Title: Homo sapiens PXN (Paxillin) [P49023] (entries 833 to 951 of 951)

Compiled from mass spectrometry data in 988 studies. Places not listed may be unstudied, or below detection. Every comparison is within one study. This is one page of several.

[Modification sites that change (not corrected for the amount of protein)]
- S119 phosphorylation (P49023): 2 µM rosiglitazone vs solvent control [differentiated human SGBS adipocytes at day 12]: 1.6× lower (n=4)
- S119 phosphorylation (P49023): lipid-tethered Siglec-9 glycopolypeptide vs vehicle, both with LPS for 5 min [CMAS knockout THP-1 macrophages stimulated with LPS]: 1.5× higher (n=3)
- S126 phosphorylation (P49023): hypoxia and glucose deprivation vs normoxia and glucose-replete [human 5637 bladder cancer cells]: 2.8× lower (n=3)
- S126 phosphorylation (P49023): SARS-CoV-2 infection (24 h) vs mock [human A549-ACE2 cells]: 1.9× higher (n=3)
- S126 phosphorylation (P49023): cisplatin for 24 h vs untreated, V5 control cells [human OVCAR5 ovarian cancer cells]: 1.8× higher (n=4)
- S126 phosphorylation (P49023): cisplatin for 24 h vs untreated, V5-CT45 cells [human OVCAR5 ovarian cancer cells]: 3.1× higher (n=4)
- S126 phosphorylation (P49023): brigatinib (2.5 µM, 24 h) vs untreated [human OVCAR-8 ovarian cancer cells]: 1.6× lower (n=3)
- S126 phosphorylation (P49023): USP7 inhibitor (2 h) vs untreated [human retinal pigment epithelial cells]: 1.8× higher (n=3)
- S126 phosphorylation (P49023): USP7 inhibitor (4 h) vs untreated [human retinal pigment epithelial cells]: 2× higher (n=2)
- S126 phosphorylation (P49023): 10 µM ALGERNON (72 h) vs untreated [human U251 glioblastoma cells]: 1.8× higher (n=4)
- S130 phosphorylation (P49023): SARS-CoV-2 infection (24 h) vs mock [human A549-ACE2 cells]: 1.9× higher (n=3)
- S130 phosphorylation (P49023): cisplatin for 24 h vs untreated, V5 control cells [human OVCAR5 ovarian cancer cells]: 1.9× higher (n=4)
- S130 phosphorylation (P49023): cisplatin for 24 h vs untreated, V5-CT45 cells [human OVCAR5 ovarian cancer cells]: 2.9× higher (n=4)
- S130 phosphorylation (P49023): brigatinib (2.5 µM, 24 h) vs untreated [human OVCAR-8 ovarian cancer cells]: 1.6× lower (n=3)
- S130 phosphorylation (P49023): USP7 inhibitor (2 h) vs untreated [human retinal pigment epithelial cells]: 1.7× higher (n=3)
- S130 phosphorylation (P49023): USP7 inhibitor (4 h) vs untreated [human retinal pigment epithelial cells]: 1.8× higher (n=2)
- S130 phosphorylation (P49023): 10 µM ALGERNON (72 h) vs untreated [human U251 glioblastoma cells]: 1.7× higher (n=4)
- S137 phosphorylation (P49023): hypoxia and glucose deprivation vs normoxia and glucose-replete [human 5637 bladder cancer cells]: 1.9× lower (n=3)
- S137 phosphorylation (P49023): HBSS starvation (1 h) vs fed DMEM [human A549 cells]: 1.9× lower (n=6)
- S137 phosphorylation (P49023): 10% serum (10 min) vs untreated [human cardiac myocytes (HCM) in culture]: 2.4× higher (n=4)
- S137 phosphorylation (P49023): 10% serum (10 min) vs untreated [human DLD-1 cells]: 1.9× higher (n=4)
- S137 phosphorylation (P49023): 10% serum (10 min) vs untreated [human HaCaT cells]: 3.2× higher (n=4)
- S137 phosphorylation (P49023): Salmonella infection (30 min) vs uninfected [human HCT116 cells]: 1.6× higher (n=3)
- S137 phosphorylation (P49023): 10% serum (10 min) vs untreated [human HepG2 cells]: 1.7× higher (n=4)
- S137 phosphorylation (P49023): monkeypox virus infection (24 h) vs mock [human foreskin fibroblast HFF-1 cells]: 2.9× higher (n=5)
- S137 phosphorylation (P49023): 10% serum (10 min) vs untreated [human MIA PaCa-2 cells]: 2× higher (n=4)
- S137 phosphorylation (P49023): cisplatin for 24 h vs untreated, V5-CT45 cells [human OVCAR5 ovarian cancer cells]: 3.3× higher (n=4)
- S137 phosphorylation (P49023): DYRK1B-SFB overexpression (doxycycline, 36 h) vs DYRK1B control line [human RPE1 epithelial cells]: 1.5× higher (n=2)
- S137 phosphorylation (P49023): 2 µM rosiglitazone vs solvent control [differentiated human SGBS adipocytes at day 12]: 3.3× lower (n=4)
- S137 phosphorylation (P49023): SCF (30 min) vs untreated [human skin-derived mast cells cultured from skin]: quantified only in SCF 30 min (n=3)
- S137 phosphorylation (P49023): SCF (30 min) vs untreated [human skin-derived mast cells cultured from foreskin tissue]: quantified only in SCF 30 min (n=3)
- S170 phosphorylation (P49023): 10% serum (10 min) vs untreated [human DLD-1 cells]: 570× higher (n=4)
- S170 and/or S188 phosphorylation (P49023): 2 µM rosiglitazone vs solvent control [differentiated human SGBS adipocytes at day 12]: quantified only in solvent (n=4)
- S188 phosphorylation (P49023): 10% serum (10 min) vs untreated [human HaCaT cells]: 30× lower (n=4)
- S216 phosphorylation (P49023): 2 µM rosiglitazone vs solvent control [differentiated human SGBS adipocytes at day 12]: 7.9× lower (n=4)
- S219 phosphorylation (P49023): 2 µM rosiglitazone vs solvent control [differentiated human SGBS adipocytes at day 12]: quantified only in solvent (n=4)
- S230 phosphorylation (P49023): 10% serum (10 min) vs untreated [human cardiac myocytes (HCM) in culture]: 2.4× higher (n=4)
- S230 phosphorylation (P49023): 2 µM rosiglitazone vs solvent control [differentiated human SGBS adipocytes at day 12]: 3.8× lower (n=4)
- S230 phosphorylation (P49023): trametinib (1 µM, 2 h) vs DMSO [human WM239a melanoma cells stably expressing BRAF V600E]: 2.7× lower (n=4)
- S243 phosphorylation (P49023): 2 µM rosiglitazone vs solvent control [differentiated human SGBS adipocytes at day 12]: quantified only in solvent (n=4)
- S244 phosphorylation (P49023): 10% serum (10 min) vs untreated [human cardiac myocytes (HCM) in culture]: 1.8× lower (n=4)
- S244 phosphorylation (P49023): 10% serum (10 min) vs untreated [human HaCaT cells]: 2× lower (n=4)
- S244 phosphorylation (P49023): 10% serum (10 min) vs untreated [human MIA PaCa-2 cells]: 2.6× lower (n=4)
- S244 phosphorylation (P49023): okadaic acid vs untreated [human retinal pigment epithelial cells]: 1.9× lower (n=3)
- S244 phosphorylation (P49023): 2 µM rosiglitazone vs solvent control [differentiated human SGBS adipocytes at day 12]: 5.3× lower (n=4)
- S250 phosphorylation (P49023): MRTX1257 (72 h) vs DMSO [human NCI-H358 lung cancer cells]: 2.7× higher (n=4)
- S250 phosphorylation (P49023): MRTX1257 (24 h) vs DMSO [human SW837 colorectal cancer cells]: 1.5× higher (n=4)
- S258 phosphorylation (P49023): Prostetin (250 nM, 1 h) vs DMSO, both stimulated with bFGF [human D425 medulloblastoma cells]: 1.4× higher (n=3)
- S258 phosphorylation (P49023): Salmonella infection (30 min) vs uninfected [human HCT116 cells]: 2.4× higher (n=3)
- S258 phosphorylation (P49023): Salmonella infection (2 h) vs uninfected [human HCT116 cells]: 1.8× higher (n=3)
- S258 phosphorylation (P49023): monkeypox virus infection (24 h) vs mock [human foreskin fibroblast HFF-1 cells]: 4.8× lower (n=5)
- S258 phosphorylation (P49023): calcium ionophore-derived EVs (30 min) vs PBS [human HMEC-1 microvascular endothelial cells]: 1.9× higher (n=3)
- S258 phosphorylation (P49023): PIM3 overexpression vs control [human liver cancer cells]: 1.8× higher (n=3)
- S258 phosphorylation (P49023): kinase-dead DYRK1A(K188R)-SFB vs wild-type DYRK1A-SFB overexpression [human RPE-1 retinal pigment epithelial cells]: 1.4× lower (n=4)
- S258 phosphorylation (P49023): 2 µM rosiglitazone vs solvent control [differentiated human SGBS adipocytes at day 12]: 5.8× lower (n=4)
- S258 phosphorylation (P49023): 8 days vs 0 min of differentiation [human pluripotent stem cells differentiating into cerebral organoids]: 1.9× higher (n=4)
- S258 phosphorylation (P49023): LB-100 (4 µM, 12 h) vs untreated [human SW-480 colorectal adenocarcinoma cells]: 3.3× higher (n=4)
- S260 phosphorylation (P49023): MRTX1257 (72 h) vs DMSO [human NCI-H358 lung cancer cells]: 1.4× higher (n=4)
- S260 phosphorylation (P49023): brigatinib (2.5 µM, 24 h) vs untreated [human OVCAR-8 ovarian cancer cells]: 3.5× lower (n=3)
- S260 phosphorylation (P49023): 2 µM rosiglitazone vs solvent control [differentiated human SGBS adipocytes at day 12]: quantified only in solvent (n=4)
- S261 phosphorylation (P49023): Salmonella infection (30 min) vs uninfected [human HCT116 cells]: 2.9× higher (n=3)
- S261 phosphorylation (P49023): Salmonella infection (2 h) vs uninfected [human HCT116 cells]: 2.3× higher (n=3)
- S261 phosphorylation (P49023): monkeypox virus infection (24 h) vs mock [human foreskin fibroblast HFF-1 cells]: 4.8× lower (n=5)
- S261 phosphorylation (P49023): DYRK1B-SFB overexpression (doxycycline, 36 h) vs DYRK1B control line [human RPE1 epithelial cells]: 1.5× higher (n=2)
- S272 phosphorylation (P49023): USP7 inhibitor (2 h) vs untreated [human retinal pigment epithelial cells]: 2.4× lower (n=3)
- S272 phosphorylation (P49023): USP7 inhibitor (4 h) vs untreated [human retinal pigment epithelial cells]: 1.8× lower (n=2)
- S272 phosphorylation (P49023): okadaic acid vs untreated [human retinal pigment epithelial cells]: 9.3× higher (n=3)
- S302 phosphorylation (P49023): monkeypox virus infection (24 h) vs mock [human foreskin fibroblast HFF-1 cells]: 1.9× lower (n=5)
- S302 phosphorylation (P49023): 2 µM rosiglitazone vs solvent control [differentiated human SGBS adipocytes at day 12]: 6.9× lower (n=4)
- S302 phosphorylation (P49023): differentiated adipocytes (solvent) vs preadipocytes [differentiated human SGBS adipocytes at day 12 vs human SGBS preadipocytes]: 3.6× higher (n=4)
- S303 phosphorylation (P49023): CT45 siRNA vs control siRNA, untreated [human 59M ovarian cancer cells]: 1.6× lower (n=4)
- S303 phosphorylation (P49023): vvDD-IL2 vaccinia virus infection vs mock [human PANC-1 pancreatic carcinoma cells]: 1.5× lower (n=4)
- S303 phosphorylation (P49023): DYRK1B-SFB overexpression (doxycycline, 36 h) vs DYRK1B control line [human RPE1 epithelial cells]: 1.3× higher (n=2)
- S303 phosphorylation (P49023): 2 µM rosiglitazone vs solvent control [differentiated human SGBS adipocytes at day 12]: 2.3× lower (n=4)
- S303 phosphorylation (P49023): 10 µM L41 (72 h) vs untreated [human U251 glioblastoma cells]: 2× lower (n=4)
- S321 phosphorylation (P49023): cisplatin for 24 h vs untreated, V5 control cells [human OVCAR5 ovarian cancer cells]: 56× lower (n=4)
- S322 phosphorylation (P49023): CT45 siRNA vs control siRNA, untreated [human 59M ovarian cancer cells]: 1.8× lower (n=4)
- S322 phosphorylation (P49023): prostaglandin E2 vs untreated [human primary CD8+ T cells]: 4.5× higher (n=5)
- S336 phosphorylation (P49023): 10% serum (10 min) vs untreated [human cardiac myocytes (HCM) in culture]: 2.6× higher (n=4)
- S340 phosphorylation (P49023): monkeypox virus infection (12 h) vs mock [human foreskin fibroblast HFF-1 cells]: 2.4× lower (n=5)
- S340 phosphorylation (P49023): monkeypox virus infection (24 h) vs mock [human foreskin fibroblast HFF-1 cells]: 3.3× lower (n=5)
- S340 phosphorylation (P49023): cisplatin for 24 h vs untreated, V5 control cells [human OVCAR5 ovarian cancer cells]: 1.9× lower (n=4)
- S340 phosphorylation (P49023): 2 µM rosiglitazone vs solvent control [differentiated human SGBS adipocytes at day 12]: 2.3× lower (n=4)
- S340 phosphorylation (P49023): differentiated adipocytes (solvent) vs preadipocytes [differentiated human SGBS adipocytes at day 12 vs human SGBS preadipocytes]: 3.4× lower (n=4)
- S83 phosphorylation (P49023): 2 µM rosiglitazone vs solvent control [differentiated human SGBS adipocytes at day 12]: 1.9× lower (n=4)
- S84 phosphorylation (P49023): vvDD-IL2 vaccinia virus infection vs mock [human PANC-1 pancreatic carcinoma cells]: 1.5× lower (n=4)
- S85 phosphorylation (P49023): hypoxia and glucose deprivation vs normoxia and glucose-replete [human 5637 bladder cancer cells]: 1.8× lower (n=3)
- S85 phosphorylation (P49023): advanced heart failure vs non-failing control [left ventricle myocardium of adult humans]: 1.7× higher (n=8)
- S85 phosphorylation (P49023): monkeypox virus infection (24 h) vs mock [human foreskin fibroblast HFF-1 cells]: 2.7× lower (n=5)
- S85 phosphorylation (P49023): 500 nM HSND80 (4 h) vs DMSO [human MDA-MB-231 breast cancer cells]: 1.6× lower (n=4)
- S85 phosphorylation (P49023): DYRK1B-SFB overexpression (doxycycline, 36 h) vs DYRK1B control line [human RPE1 epithelial cells]: 1.8× higher (n=2)
- S85 phosphorylation (P49023): 2 µM rosiglitazone vs solvent control [differentiated human SGBS adipocytes at day 12]: 2.2× lower (n=4)
- S85 phosphorylation (P49023): differentiated adipocytes (solvent) vs preadipocytes [differentiated human SGBS adipocytes at day 12 vs human SGBS preadipocytes]: 1.6× lower (n=4)
- S85 phosphorylation (P49023): SCF (30 min) vs untreated [human skin-derived mast cells cultured from skin]: 1.8× higher (n=3)
- S85 phosphorylation (P49023): SCF (30 min) vs untreated [human skin-derived mast cells cultured from foreskin tissue]: 1.8× higher (n=3)
- S91 phosphorylation (P49023): 10% serum (10 min) vs untreated [human cardiac myocytes (HCM) in culture]: 2.4× higher (n=4)
- S96 phosphorylation (P49023): 10% serum (10 min) vs untreated [human cardiac myocytes (HCM) in culture]: 2.4× higher (n=4)
- S96 phosphorylation (P49023): 10% serum (10 min) vs untreated [human DLD-1 cells]: 1.9× higher (n=4)
- S96 phosphorylation (P49023): 10% serum (10 min) vs untreated [human HaCaT cells]: 1.7× higher (n=4)
- S96 phosphorylation (P49023): 10% serum (10 min) vs untreated [human ML-1 cells]: 1.9× higher (n=4)
- S96 phosphorylation (P49023): 2 µM rosiglitazone vs solvent control [differentiated human SGBS adipocytes at day 12]: 2× lower (n=4)
- T132 phosphorylation (P49023): brigatinib (2.5 µM, 24 h) vs untreated [human OVCAR-8 ovarian cancer cells]: 1.6× lower (n=3)
- T132 phosphorylation (P49023): USP7 inhibitor (2 h) vs untreated [human retinal pigment epithelial cells]: 1.7× higher (n=3)
- T132 phosphorylation (P49023): USP7 inhibitor (4 h) vs untreated [human retinal pigment epithelial cells]: 1.9× higher (n=2)
- T136 phosphorylation (P49023): clustered ephrin-A1-Fc (20 min) vs Fc control [human PC-3 prostate cancer cells, serum-starved overnight]: 2.5× lower (n=4)
- T136 phosphorylation (P49023): DYRK1A(WT)-SFB overexpression vs parental [human RPE-1 retinal pigment epithelial cells]: 1.8× higher (n=4)
- T136 phosphorylation (P49023): 2 µM rosiglitazone vs solvent control [differentiated human SGBS adipocytes at day 12]: 3× lower (n=4)
- T236 phosphorylation (P49023): 2 µM rosiglitazone vs solvent control [differentiated human SGBS adipocytes at day 12]: 8.7× lower (n=4)
- T249 phosphorylation (P49023): DYRK1A(WT)-SFB overexpression vs parental [human RPE-1 retinal pigment epithelial cells]: 1.5× higher (n=4)
- T249 phosphorylation (P49023): kinase-dead DYRK1A(K188R)-SFB vs wild-type DYRK1A-SFB overexpression [human RPE-1 retinal pigment epithelial cells]: 1.4× lower (n=4)
- T318 phosphorylation (P49023): 2 µM rosiglitazone vs solvent control [differentiated human SGBS adipocytes at day 12]: 2× lower (n=4)
- Y118 phosphorylation (P49023): 10% serum (10 min) vs untreated [human cardiac myocytes (HCM) in culture]: 2.7× higher (n=4)
- Y118 phosphorylation (P49023): 10% serum (10 min) vs untreated [human HaCaT cells]: 1.6× higher (n=4)
- Y118 phosphorylation (P49023): 10% serum (10 min) vs untreated [human ML-1 cells]: 1.6× higher (n=4)
- Y118 phosphorylation (P49023): 4 days vs 0 min of differentiation [human pluripotent stem cells differentiating into cerebral organoids]: 3.4× higher (n=4)
- Y118 phosphorylation (P49023): 8 days vs 0 min of differentiation [human pluripotent stem cells differentiating into cerebral organoids]: 4.4× higher (n=4)
- Y118 phosphorylation (P49023): MRTX1257 (72 h) vs DMSO [human SW837 colorectal cancer cells]: 1.7× lower (n=4)
- Y88 phosphorylation (P49023): 10% serum (10 min) vs untreated [human cardiac myocytes (HCM) in culture]: 2.3× higher (n=4)
- Y88 phosphorylation (P49023): monkeypox virus infection (12 h) vs mock [human foreskin fibroblast HFF-1 cells]: 2.1× lower (n=5)